**GLA (Alpha-galactosidase A) in Homo sapiens (entries 1 to 236 of 710)**

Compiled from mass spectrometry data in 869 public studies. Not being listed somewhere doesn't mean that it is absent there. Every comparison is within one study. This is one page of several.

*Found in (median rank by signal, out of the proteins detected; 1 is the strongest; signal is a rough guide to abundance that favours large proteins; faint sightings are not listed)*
K029A cells — #280 of 6600 (1 study)
iPSC-derived microglia — #360 of 6500 (3 studies, 220 to 890)
semen — #160 of 1300 (2 studies, 140 to 180)
OV231 cells — #420 of 7200 (1 study)
adrenal gland — #600 of 6300 (3 studies, 490 to 1700)
feces — #200 of 610 (1 study)
sweat — #290 of 920 (2 studies, 280 to 300)
293T cells (Homo sapiens with Severe acute respiratory syndrome coronavirus 2) — #920 of 7600 (1 study)
adrenal medulla — #530 of 2400 (1 study)
urine — #420 of 1500 (9 studies, middle half 330 to 530)
cervical squamous cell carcinoma cells — #900 of 6300 (1 study)
Flp-In T-REx 293 cells — #1100 of 8300 (1 study)
HEK293 Flp-In cells — #1200 of 8400 (1 study)
monocyte-derived macrophages — #820 of 3900 (10 studies, middle half 710 to 980)
circulating osteoprogenitor cells — #720 of 2900 (1 study)
293T cells — #990 of 5400 (2 studies, 940 to 1000)
vitreous humor — #360 of 640 (1 study)
bronchoalveolar lavage fluid — #640 of 2000 (1 study)
lens capsule — #390 of 700 (2 studies, 200 to 570)
microglia — #1300 of 7200 (1 study)
SK-MEL-28 cells — #1300 of 7000 (2 studies, 1000 to 1500)
iPSC-derived macrophages — #1100 of 5300 (3 studies, 620 to 1400)
HEK293T cells (Homo sapiens with Severe acute respiratory syndrome coronavirus 2) — #1100 of 5200 (1 study)
Flp-In 293 cells — #1400 of 7700 (1 study)
HEK293T cells — #1200 of 5300 (45 studies, middle half 820 to 1800)
HEK293 cells — #1300 of 5900 (48 studies, middle half 900 to 2000)
skin tumor — #1400 of 6500 (1 study)
LS174T cells — #1400 of 6000 (1 study)
MUTZ-3 cells — #1100 of 4200 (1 study)
pancreatic β-like cell spheroids — #870 of 2400 (1 study)
Huh7 xenograft tumor (Homo sapiens with Mus musculus) — #1200 of 4400 (1 study)
aqueous humor — #720 of 1500 (2 studies, 440 to 990)
HEK293T cells (Homo sapiens with Human immunodeficiency virus 2) — #530 of 810 (1 study)
MRC-5 cells — #1500 of 5900 (1 study)
jejunal enterocytes — #1500 of 6200 (1 study)
A549 cells (Homo sapiens with Simian adenovirus Y25 with Severe acute respiratory syndrome coronavirus 2) — #1600 of 6400 (1 study)
cultured adipocytes — #1500 of 6000 (1 study)
mammary epithelial and breast cancer cell lines — #1300 of 4300 (1 study)
jejunal enteroids — #1600 of 6700 (1 study)
NCI-H2030 cells — #1500 of 5600 (2 studies, 1100 to 1800)
OCI cells — #1100 of 2900 (1 study)
myotubes — #1400 of 4800 (1 study)
choroid plexus organoids — #1600 of 6300 (1 study)
MCF7 and T47D cells — #1700 of 7400 (1 study)
KBM-7 cells — #1800 of 7500 (1 study)
OV81.2 cells — #1800 of 7200 (1 study)
tumor-associated macrophages — #1400 of 4700 (2 studies, 1100 to 1700)
jejunal mucosa — #1700 of 6400 (1 study)
Expi293F cells — #1200 of 3400 (1 study)
lung adenocarcinoma cells — #1800 of 7100 (2 studies, 1200 to 2400)
lung — #2000 of 8800 (3 studies, 1700 to 3800)
MRC-5 cells (Homo sapiens with Simian adenovirus Y25 with Severe acute respiratory syndrome coronavirus 2) — #1600 of 5900 (1 study)
MDA-MB-415 cells — #1300 of 4000 (1 study)
MEL202 R625G-DEG cells — #1900 of 7900 (1 study)
monocyte-derived mature dendritic cells (Homo sapiens with Human alphaherpesvirus 2) — #1300 of 3900 (1 study)
OVCAR-3 cells — #2000 of 8700 (2 studies, 1300 to 2700)
T-REx-293 cells — #1800 of 7100 (2 studies, 1700 to 1900)
pancreatic duct-like organoids — #1600 of 5200 (2 studies, 1500 to 1600)
macrophages — #1300 of 3600 (2 studies, 1200 to 1400)
OCI-AML5 cells — #1700 of 5900 (1 study)
SIG-M5 cells — #1700 of 5800 (1 study)
neutrophils — #1200 of 2900 (5 studies, 710 to 2000)
prostate cancer organoids — #1900 of 7100 (1 study)
MOLM-13 cells — #1900 of 7600 (2 studies, 1900 to 2000)
VM-Cub-1 cells — #1100 of 2400 (1 study)
AML cells — #1700 of 6000 (3 studies, 1500 to 4200)
stratum corneum — #1300 of 3500 (1 study)
MM.1S cells — #1700 of 5600 (8 studies, middle half 1500 to 2300)
nasal epithelium ALI culture — #1500 of 4300 (1 study)
amniotic fluid — #950 of 1800 (1 study)
mammary xenograft tumor (Homo sapiens with Mus musculus) — #2100 of 8100 (1 study)
nasal epithelium ALI culture (Homo sapiens with Severe acute respiratory syndrome coronavirus 2) — #1500 of 4300 (1 study)
THP-1 macrophages — #1600 of 4900 (5 studies, 1100 to 2500)
MCF7 cells — #1700 of 5200 (24 studies, middle half 1000 to 2300)
rectal cancer — #1500 of 4000 (1 study)
prostate — #1600 of 4700 (2 studies, 1400 to 1800)
EOL-1 cells — #1800 of 5900 (1 study)
HFFF-TERT fibroblasts (Homo sapiens with Human betaherpesvirus 5) — #2000 of 7000 (2 studies, 1900 to 2000)
retinal pigment epithelium — #2000 of 7100 (1 study)
monocyte-derived mature dendritic cells — #1500 of 3900 (1 study)
SF188 cells — #1200 of 2800 (1 study)
KYSE-270 cells — #2200 of 8300 (1 study)
kidney cortex — #1600 of 4600 (2 studies, 1600 to 1700)
pericytes (Homo sapiens with Severe acute respiratory syndrome coronavirus 2) — #1900 of 6500 (1 study)
Mono-Mac-6 cells — #1800 of 6000 (1 study)
mature monocyte-derived dendritic cells (Homo sapiens with human herpesvirus 2) — #1500 of 3800 (1 study)
pericytes (Homo sapiens with Human immunodeficiency virus 1 with Severe acute respiratory syndrome coronavirus 2) — #1900 of 6500 (1 study)
vertebra — #1800 of 5700 (1 study)
lung tumor — #2000 of 6600 (3 studies, 1900 to 3000)
WM239A cells — #2100 of 7200 (1 study)
THP-1 macrophages (Homo sapiens with Vaccinia virus) — #2100 of 7200 (1 study)
embryonic stem cells — #2000 of 7100 (6 studies, 900 to 3700)
valve interstitial cells — #2100 of 7600 (1 study)
U937 cells — #1800 of 5400 (6 studies, 1100 to 2800)
mature monocyte-derived dendritic cells — #1500 of 3800 (1 study)
lentoid bodies — #2300 of 8700 (1 study)
TEX cells — #2100 of 6800 (1 study)
breast tumor — #1700 of 4600 (3 studies, 1500 to 2000)
tear fluid — #1400 of 3000 (5 studies, 570 to 1900)
pancreatic cancer cells — #2000 of 6300 (3 studies, 1900 to 2100)
prostate cancer cells — #2300 of 8400 (2 studies, 1500 to 3100)
pericytes — #2000 of 6500 (1 study)
granulosa cells — #1900 of 5700 (1 study)
stem cell-derived cerebral organoids — #1900 of 5600 (1 study)
induced hepatocytes — #2000 of 5900 (1 study)
fibroblasts (Homo sapiens with human cytomegalovirus) — #2100 of 6600 (1 study)
fibroblasts (Homo sapiens with Human betaherpesvirus 5) — #2100 of 6900 (1 study)
A549-ACE2 cells — #1900 of 5700 (3 studies, 1200 to 3600)
skull bone marrow — #1700 of 4300 (1 study)
LS180 cells — #2700 of 11000 (1 study)
pelvis — #1900 of 5400 (1 study)
EA.hy926 cells — #2300 of 7900 (2 studies, 1800 to 2800)
H9 embryonic stem cells — #1800 of 4600 (1 study)
bone marrow plasma cells — #1600 of 3900 (1 study)
SKM-1 cells — #2000 of 6000 (1 study)
induced pluripotent stem cells — #2300 of 7300 (17 studies, middle half 1400 to 2600)
SK-MEL-239 cells — #1800 of 4700 (1 study)
PEO1 cells — #2100 of 6300 (1 study)
bone marrow stromal stem cells — #1600 of 3700 (1 study)
BJ fibroblasts — #1300 of 2500 (1 study)
MNT-1 cells — #2000 of 5800 (2 studies, 920 to 3100)
Huh7 cells (Homo sapiens with Severe acute respiratory syndrome coronavirus 2) — #2300 of 7600 (1 study)
NCI-H292 cells — #1200 of 2000 (1 study)
monocyte-derived mature dendritic cells (Homo sapiens with Human alphaherpesvirus 1) — #1700 of 3900 (1 study)
NT2-D1 cells — #1900 of 4800 (1 study)
low-density neutrophils — #1500 of 3200 (1 study)
peripheral blood AML blasts — #2000 of 5500 (1 study)
MV4-11 cells — #2200 of 6300 (6 studies, 1400 to 3000)
sperm — #1800 of 4500 (6 studies, 330 to 2800)
metastatic tumor — #1200 of 2100 (1 study)
BE(2)-C cells — #2400 of 7400 (1 study)
kidney tubulointerstitium — #2300 of 6800 (1 study)
astrocytes (Homo sapiens with Human immunodeficiency virus 1 with Severe acute respiratory syndrome coronavirus 2) — #2100 of 5600 (1 study)
OCI-AML2 cells — #2000 of 5200 (2 studies, 1800 to 2300)
HCT-15 cells — #2100 of 5900 (2 studies, 2100 to 2200)
blood neutrophils — #1700 of 3900 (8 studies, middle half 1600 to 1800)
THP-1 cells — #2000 of 4800 (17 studies, middle half 1500 to 2700)
embryoid bodies — #2400 of 7200 (1 study)
HAP1 cells — #2400 of 7100 (10 studies, middle half 2000 to 2500)
SW620 cells — #2300 of 6500 (5 studies, 830 to 2400)
germinal vesicle oocytes — #2200 of 6000 (1 study)
liver metastasis — #2400 of 7000 (1 study)
breast — #2200 of 5900 (3 studies, 1000 to 3100)
SUM159PT cells — #2200 of 6000 (4 studies, 1800 to 3200)
endometrium — #1800 of 4000 (1 study)
A549 cells — #2300 of 6400 (23 studies, middle half 1900 to 2800)
OMM2.5 cells — #1700 of 3400 (1 study)
UT-7 cells — #2200 of 5900 (1 study)
skeletal muscle myotubes — #1700 of 3600 (1 study)
blood platelets — #1800 of 4100 (1 study)
Huh7 cells (Homo sapiens with SARS coronavirus) — #2300 of 6500 (1 study)
astrocytes (Homo sapiens with Severe acute respiratory syndrome coronavirus 2) — #2200 of 5600 (1 study)
92-1 cells — #1600 of 2900 (1 study)
midbrain organoids — #2300 of 6300 (1 study)
mature monocyte-derived dendritic cells (Homo sapiens with human herpesvirus 1) — #1800 of 3800 (1 study)
LNCaP cells — #2300 of 6100 (6 studies, 1200 to 2900)
MM6 cells — #2300 of 5900 (1 study)
T cells — #1900 of 4200 (2 studies, 1200 to 2600)
cardiac organoids — #2400 of 6600 (1 study)
TT cells — #2700 of 8100 (1 study)
NB4 cells — #2100 of 4900 (2 studies, 1900 to 2300)
A431 cells — #2700 of 7900 (3 studies, 1700 to 2900)
OECM-1 cells — #2500 of 6700 (1 study)
lymphoma cell lines — #2900 of 9100 (1 study)
MCF7-TR cells — #1700 of 3100 (1 study)
T24 cells — #2700 of 7700 (2 studies, 2600 to 2700)
peripheral blood leukemia cells — #2300 of 5600 (3 studies, 2100 to 3400)
carotid artery — #1400 of 2200 (1 study)
cultured cancer cells — #2800 of 8300 (1 study)
colorectal cancer organoids — #2400 of 6200 (3 studies, 1600 to 3400)
A549 cells (Homo sapiens with Human adenovirus C serotype 5) — #2300 of 5600 (1 study)
stem cell-derived islets — #2100 of 4700 (1 study)
astrocytes — #2300 of 5600 (1 study)
HFF-1 cells — #2600 of 7200 (2 studies, 1700 to 3600)
NCH82 cells — #1600 of 2600 (1 study)
cancer-associated fibroblasts — #2600 of 6700 (2 studies, 1200 to 3900)
RPMI-8226 cells — #2200 of 4900 (3 studies, 800 to 2700)
SET-2 cells — #2400 of 5900 (1 study)
dermal microvascular endothelial cells — #2600 of 6700 (2 studies, 2300 to 2900)
A549-ACE2 cells (Homo sapiens with Severe acute respiratory syndrome coronavirus 2) — #2400 of 5700 (3 studies, 1200 to 3400)
KM12SM cells — #2600 of 6700 (1 study)
GAMG cells — #2600 of 6600 (1 study)
2102Ep cells — #1800 of 3200 (1 study)
NCI-H929 cells — #2900 of 8500 (1 study)
Hs 578T cells — #2400 of 5500 (1 study)
kidney — #1900 of 3600 (4 studies, 840 to 2500)
PL-21 cells — #2400 of 5700 (1 study)
KM12C cells — #2600 of 6800 (1 study)
iPS cells — #2000 of 3800 (4 studies, 1900 to 2000)
thyroid — #1500 of 2200 (1 study)
ML-2 cells — #2500 of 5800 (1 study)
THP-1 cells (Homo sapiens with Mycobacterium marinum) — #1800 of 3100 (1 study)
U1 cells (Homo sapiens with Human immunodeficiency virus 1) — #2600 of 6400 (1 study)
SH-SY5Y cells — #2800 of 7300 (12 studies, middle half 2300 to 3100)
MCF10A cells — #2700 of 6800 (6 studies, 1500 to 3900)
skin — #1900 of 3400 (6 studies, 240 to 3100)
T47D cells — #2500 of 5700 (4 studies, 1900 to 4000)
fibroblasts — #2800 of 7000 (4 studies, 1600 to 4400)
platelets — #2000 of 3800 (2 studies, 1200 to 2800)
vertebra bone marrow — #2400 of 5400 (1 study)
HCCLM3 cells — #2500 of 5800 (1 study)
N/TERT-1 keratinocytes — #2700 of 6900 (1 study)
aortic endothelial cells — #3100 of 8600 (1 study)
glioblastoma stem cells — #1600 of 2500 (1 study)
cardiac endothelial cells — #3000 of 8400 (1 study)
CuFi-5 cells — #2000 of 3700 (1 study)
kidney organoids — #2000 of 3500 (1 study)
CaOV3 cells — #2400 of 5000 (1 study)
ovarian clear cell carcinoma cells — #2600 of 6100 (1 study)
HT-1080 cells — #3100 of 8200 (3 studies, 1300 to 4400)
thyroid gland — #2200 of 4100 (2 studies)
KMS-34 cells — #2300 of 4700 (1 study)
LP-1 cells — #3100 of 8100 (1 study)
OPM-2 cells — #3100 of 8100 (1 study)
NCI-H660 cells — #3300 of 9500 (1 study)
H1299 cells — #2900 of 7300 (3 studies, 1700 to 4100)
skull — #2400 of 5100 (1 study)
A549 cells (Homo sapiens with Influenza A virus) — #2900 of 7100 (4 studies, 2400 to 4300)
GSC456 glioblastoma stem cells — #2900 of 7000 (1 study)
Ishikawa cells — #2600 of 5400 (2 studies, 2200 to 2900)
colon — #2700 of 5800 (2 studies, 1600 to 3700)
RD cells — #3100 of 7700 (2 studies, 2900 to 3200)
LGG275 astrocytoma cells — #2500 of 5300 (1 study)
hESC-derived organoids — #3000 of 7200 (1 study)
trophoblast stem cells — #2500 of 5200 (2 studies, 2500 to 2600)
Kasumi-1 cells — #2400 of 4500 (3 studies, 2200 to 2700)
Ramos cells — #2600 of 5500 (4 studies, 1800 to 3000)
lung endothelial cells — #3200 of 8500 (1 study)
DLD-1 cells — #2400 of 4600 (7 studies, 720 to 3200)
prostate tumor orthograft (Homo sapiens with Mus musculus) — #1900 of 3000 (1 study)
NALM-6 cells — #3200 of 8100 (1 study)
3D bone model — #2000 of 3300 (1 study)
liver spheroids — #2700 of 5900 (1 study)
cerebral organoids — #2800 of 6500 (4 studies, 2600 to 3100)
glioma stem cells — #3000 of 7000 (1 study)
OCI-AML3 cells — #2300 of 4300 (3 studies, 2100 to 2500)